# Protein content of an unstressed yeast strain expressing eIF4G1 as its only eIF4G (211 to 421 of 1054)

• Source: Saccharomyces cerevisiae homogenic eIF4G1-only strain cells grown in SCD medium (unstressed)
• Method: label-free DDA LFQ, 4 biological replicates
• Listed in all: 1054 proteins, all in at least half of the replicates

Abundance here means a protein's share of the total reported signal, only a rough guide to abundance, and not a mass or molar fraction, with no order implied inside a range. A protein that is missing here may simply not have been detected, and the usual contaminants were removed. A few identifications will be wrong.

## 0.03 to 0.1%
ADP,ATP carrier protein 1 (AAC1) [P04710]; Aspartate aminotransferase, cytoplasmic (AAT2) [P23542]; Actin-binding protein (ABP1) [P15891]; Aconitate hydratase, mitochondrial (ACO1) [P19414]; C-1-tetrahydrofolate synthase, cytoplasmic (ADE3) [P07245]; Aminopeptidase Y (APE3) [P37302]; Adenine phosphoribosyltransferase 1 (APT1) [P49435]; ABC transporter ATP-binding protein ARB1 (ARB1) [P40024]; Chorismate synthase ARO2 (ARO2) [P28777]; Phospho-2-dehydro-3-deoxyheptonate aldolase, tyrosine-inhibited (ARO4) [P32449]; Asparagine synthetase [glutamine-hydrolyzing] 2 (ASN2) [P49090]; ATP synthase subunit beta, mitochondrial (ATP2) [P00830]; Branched-chain-amino-acid aminotransferase, mitochondrial (BAT1) [P38891]; Elongation factor 1-gamma 1 (CAM1) [P29547]; Cofilin (COF1) [Q03048]; Peptidyl-prolyl cis-trans isomerase CPR6 (CPR6) [P53691]; Dihydroxyacetone kinase 1 (DAK1) [P54838]; ATP-dependent RNA helicase DBP5 (DBP5) [P20449]; D-2-hydroxyglutarate--pyruvate transhydrogenase DLD3 (DLD3) [P39976]; Ubiquitin domain-containing protein DSK2 (DSK2) [P48510]; Cys-Gly metallodipeptidase DUG1 (DUG1) [P43616]; Cell wall protein ECM33 (ECM33) [P38248]; Nascent polypeptide-associated complex subunit beta-1 (EGD1) [Q02642]; Hydroxymethylglutaryl-CoA synthase (ERG13) [P54839]; Farnesyl pyrophosphate synthase (ERG20) [P08524]; Phenylalanine--tRNA ligase beta subunit (FRS1) [P15624]; Eukaryotic translation initiation factor 5B (FUN12) [P39730]; 1,3-beta-glucanosyltransferase GAS1 (GAS1) [P22146]; NADP-specific glutamate dehydrogenase 1 (GDH1) [P07262].
Glutamine--fructose-6-phosphate aminotransferase [isomerizing] (GFA1) [P14742]; Low specificity L-threonine aldolase (GLY1) [P37303]; Protein GVP36 (GVP36) [P40531]; ATP phosphoribosyltransferase (HIS1) [P00498]; Aspartate-semialdehyde dehydrogenase (HOM2) [P13663]; Protein HRI1 (HRI1) [Q05905]; Heat shock protein 104 (HSP104) [P31539]; ATP-dependent molecular chaperone HSP82 (HSP82) [P02829]; Histidine--tRNA ligase, mitochondrial (HTS1) [P07263]; Hexokinase-1 (HXK1) [P04806]; Isocitrate dehydrogenase [NAD] subunit 2, mitochondrial (IDH2) [P28241]; Isoleucine--tRNA ligase, cytoplasmic (ILS1) [P09436]; Dihydroxy-acid dehydratase, mitochondrial (ILV3) [P39522]; ISWI chromatin-remodeling complex ATPase ISW2 (ISW2) [Q08773]; Importin subunit beta-4 (KAP123) [P40069]; Endoplasmic reticulum chaperone BiP (KAR2) [P16474]; Deoxyhypusine hydroxylase (LIA1) [P47120]; Homocitrate synthase, mitochondrial (LYS21) [Q12122]; Multiprotein-bridging factor 1 (MBF1) [O14467]; Methionine--tRNA ligase, cytoplasmic (MES1) [P00958]; Homocysteine/cysteine synthase (MET17) [P06106]; Mitochondrial phosphate carrier protein (MIR1) [P23641]; Protein MRH1 (MRH1) [Q12117]; rRNA 2'-O-methyltransferase fibrillarin (NOP1) [P15646]; Nucleolar protein 56 (NOP56) [Q12460]; Nucleolar protein 58 (NOP58) [Q12499]; Serine/arginine (SR)-type shuttling mRNA binding protein NPL3 (NPL3) [Q01560]; Nuclear transport factor 2 (NTF2) [P33331]; 5-oxoprolinase (OXP1) [P28273].
Polyamine N-acetyltransferase 1 (PAA1) [Q12447]; Protein disulfide-isomerase (PDI1) [P17967]; Profilin (PFY1) [P07274]; SRP-independent targeting protein 3 (PHO88) [P38264]; Sphingolipid long chain base-responsive protein PIL1 (PIL1) [P53252]; Mannose-6-phosphate isomerase (PMI40) [P29952]; Nicotinamidase (PNC1) [P53184]; Proteasome subunit alpha type-4 (PRE6) [P40303]; Pyrroline-5-carboxylate reductase (PRO3) [P32263]; Protoplast secreted protein 2 (PST2) [Q12335]; Nuclear and cytoplasmic polyadenylated RNA-binding protein PUB1 (PUB1) [P32588]; Pyruvate carboxylase 2 (PYC2) [P32327]; UDP-N-acetylglucosamine pyrophosphorylase (QRI1) [P43123]; Single-stranded DNA-binding protein RIM1, mitochondrial (RIM1) [P32445]; Ran GTPase-activating protein 1 (RNA1) [P11745]; Ribonucleoside-diphosphate reductase small chain 1 (RNR2) [P09938]; Large ribosomal subunit protein uL24A (RPL26A) [P05743]; Large ribosomal subunit protein eL39 (RPL39) [P04650]; Large ribosomal subunit protein eL42B (RPL42B/RPL42A) [P0CX28]; Large ribosomal subunit protein eL8A (RPL8A) [P17076]; Large ribosomal subunit protein P2B (RPP2B) [P02400]; Reticulon-like protein 1 (RTN1) [Q04947]; Fimbrin (SAC6) [P32599]; Single-stranded nucleic acid-binding protein (SBP1) [P10080]; SEC14 cytosolic factor (SEC14) [P24280]; Small glutamine-rich tetratricopeptide repeat-containing protein 2 (SGT2) [Q12118]; Serine hydroxymethyltransferase, mitochondrial (SHM1) [P37292]; Protein SIS1 (SIS1) [P25294]; Ubiquitin-like protein SMT3 (SMT3) [Q12306].
Transcription elongation factor SPT6 (SPT6) [P23615]; Protein transport protein SSS1 (SSS1) [P35179]; Heat shock protein STI1 (STI1) [P15705]; Eukaryotic peptide chain release factor subunit 1 (SUP45) [P12385]; Glyceraldehyde-3-phosphate dehydrogenase 1 (TDH1) [P00360]; Homoserine kinase (THR1) [P17423]; Threonine synthase (THR4) [P16120]; Eukaryotic translation initiation factor 4B (TIF3) [P34167]; Eukaryotic translation initiation factor 3 subunit G (TIF35) [Q04067]; Eukaryotic translation initiation factor 5 (TIF5) [P38431]; Eukaryotic translation initiation factor 6 (TIF6) [Q12522]; cAMP-dependent protein kinase type 2 (TPK2/TPK3) [P06245]; Alpha,alpha-trehalose-phosphate synthase [UDP-forming] 56 kDa subunit (TPS1) [Q00764]; Thioredoxin reductase 1 (TRR1) [P29509]; Tubulin beta chain (TUB2) [P02557]; Tyrosine--tRNA ligase, cytoplasmic (TYS1) [P36421]; Ubiquitin-activating enzyme E1 1 (UBA1) [P22515]; UTP--glucose-1-phosphate uridylyltransferase (UGP1) [P32861]; Multifunctional protein URA2 (URA2) [P07259]; Valine--tRNA ligase, mitochondrial (VAS1) [P07806]; V-type proton ATPase subunit E (VMA4) [P22203]; V-type proton ATPase subunit C (VMA5) [P31412]; V-type proton ATPase subunit d (VMA6) [P32366]; V-type proton ATPase subunit a, vacuolar isoform (VPH1) [P32563]; Transcriptional modulator WTM1 (WTM1) [Q12363]; Metal resistance protein YCF1 (YCF1) [P39109]; NADPH-dependent alpha-keto amide reductase (YDL124W) [Q07551]; Arginine--tRNA ligase, cytoplasmic (YDR341C) [Q05506]; Putative proline--tRNA ligase YHR020W (YHR020W) [P38708].
NADP-dependent 3-hydroxy acid dehydrogenase (YMR226C) [Q05016]; Nucleoside diphosphate kinase (YNK1) [P36010]; Protein YOP1 (YOP1) [Q12402]; GTP-binding protein YPT1 (YPT1) [P01123].

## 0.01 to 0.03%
Bifunctional purine biosynthetic protein ADE5,7 (ADE57) [P07244]; NADP-dependent alcohol dehydrogenase 6 (ADH6) [Q04894]; Hsp90 co-chaperone AHA1 (AHA1) [Q12449]; Actin-interacting protein 1 (AIP1) [P46680]; Potassium-activated aldehyde dehydrogenase, mitochondrial (ALD4) [P46367]; Protein APA1 (APA1) [P16550]; Argininosuccinate synthase (ARG1) [P22768]; Actin-related protein 3 (ARP3) [P47117].
T-complex protein 1 subunit beta (CCT2) [P39076]; T-complex protein 1 subunit gamma (CCT3) [P39077]; T-complex protein 1 subunit eta (CCT7) [P42943]; T-complex protein 1 subunit theta (CCT8) [P47079]; Clustered mitochondria protein 1 (CLU1) [Q03690]; Peptidyl-prolyl cis-trans isomerase C, mitochondrial (CPR3) [P25719]; ATP-dependent RNA helicase DBP2 (DBP2) [P24783]; ATP-dependent RNA helicase DHH1 (DHH1) [P39517].
Dolichol-phosphate mannosyltransferase (DPM1) [P14020]; Deoxyhypusine synthase (DYS1) [P38791]; Endosomal protein P24B (EMP24) [P32803]; C-8 sterol isomerase ERG2 (ERG2) [P32352]; 1,3-beta-glucan synthase component FKS1 (FKS1/GSC2) [P38631]; Phenylalanine--tRNA ligase alpha subunit (FRS2) [P15625]; ATPase GET3 (GET3) [Q12154]; Glucokinase-1 (GLK1) [P17709].
Glutamine--tRNA ligase (GLN4) [P13188]; Glutathione reductase (GLR1) [P41921]; Glycerol-1-phosphate phosphohydrolase 2 (GPP2) [P40106]; NADPH-dependent aldose reductase GRE3 (GRE3) [P38715]; Hsp90 co-chaperone HCH1 (HCH1) [P53834]; Heterogeneous nuclear rnp K-like protein 2 (HEK2) [P38199]; Low-affinity glucose transporter HXT3 (HXT3) [P32466]; Isocitrate dehydrogenase [NADP], mitochondrial (IDP1) [P21954].
Threonine dehydratase, mitochondrial (ILV1) [P00927]; Acetolactate synthase catalytic subunit, mitochondrial (ILV2) [P07342]; Acetolactate synthase small subunit, mitochondrial (ILV6) [P25605]; Kelch repeat-containing protein 3 (KEL3) [Q08979]; 3-isopropylmalate dehydratase (LEU1) [P07264]; 2-isopropylmalate synthase (LEU4) [P06208]; MAP-homologous protein 1 (MHP1) [P43638]; Diphosphomevalonate decarboxylase (MVD1) [P32377].
Nucleosome assembly protein (NAP1) [P25293]; Eukaryotic translation initiation factor 3 subunit C (NIP1) [P32497]; Pyruvate dehydrogenase E1 component subunit alpha, mitochondrial (PDA1) [P16387]; Saccharopepsin (PEP4) [P07267]; Phosphoglucomutase 2 (PGM2) [P37012]; Dolichyl-phosphate-mannose--protein mannosyltransferase 2 (PMT2) [P31382]; Proliferating cell nuclear antigen (POL30) [P15873]; Proteasome subunit alpha type-6 (PRE5) [P40302].
Gamma-glutamyl phosphate reductase (PRO2) [P54885]; Ribose-phosphate pyrophosphokinase 3 (PRS3) [P38689]; Eukaryotic translation initiation factor 3 subunit B (PRT1) [P06103]; Periodic tryptophan protein 2 (PWP2) [P25635]; GTP-binding protein RHO1 (RHO1) [P06780]; Translation initiation factor RLI1 (RLI1) [Q03195]; Ribonucleoside-diphosphate reductase large chain 1 (RNR1) [P21524]; DNA-directed RNA polymerases I, II, and III subunit RPABC4 (RPC10) [P40422].
Large ribosomal subunit protein eL37A (RPL37A) [P49166]; 26S proteasome regulatory subunit RPN1 (RPN1) [P38764]; DNA-directed RNA polymerase III subunit RPC1 (RPO31) [P04051]; Small ribosomal subunit protein eS21B (RPS21B) [Q3E754]; 26S proteasome regulatory subunit 7 homolog (RPT1) [P33299]; 26S proteasome regulatory subunit 4 homolog (RPT2) [P40327]; Proteasome subunit alpha type-1 (SCL1) [P21243]; Protein SCP160 (SCP160) [P06105].
Coatomer subunit gamma (SEC21) [P32074]; Protein transport protein SEC23 (SEC23) [P15303]; Coatomer subunit beta (SEC26) [P41810]; Coatomer subunit beta' (SEC27) [P41811]; Protein transport protein SEC31 (SEC31) [P38968]; Ras-related protein SEC4 (SEC4) [P07560]; Protein transport protein SEC61 (SEC61) [P32915]; Sedoheptulose 1,7-bisphosphatase (SHB17) [P36136].
13 kDa ribonucleoprotein-associated protein (SNU13) [P39990]; 6-phosphogluconolactonase 3 (SOL3) [P38858]; Eukaryotic translation initiation factor eIF-1 (SUI1) [P32911]; Eukaryotic translation initiation factor 2 subunit beta (SUI3) [P09064]; T-complex protein 1 subunit alpha (TCP1) [P12612]; Eukaryotic translation initiation factor 3 subunit I (TIF34) [P40217]; Mitochondrial import inner membrane translocase subunit TIM44 (TIM44) [Q01852]; Mitochondrial import receptor subunit TOM22 (TOM22) [P49334].
tRNA (guanine-N(7)-)-methyltransferase (TRM8) [Q12009]; Orotate phosphoribosyltransferase 1 (URA5) [P13298]; V-type proton ATPase subunit D (VMA8) [P32610]; Vacuolar protein sorting-associated protein 1 (VPS1) [P21576]; MYG1 protein YER156C (YER156C) [P40093]; Synaptobrevin homolog YKT6 (YKT6) [P36015]; Uncharacterized protein YLR179C (YLR179C) [Q06252]; Uncharacterized protein YMR315W (YMR315W) [Q04869].
Protein PBDC1 homolog (YPL225W) [Q08971]; Ran-specific GTPase-activating protein 1 (YRB1) [P41920]; Glucose-6-phosphate 1-dehydrogenase (ZWF1) [P11412].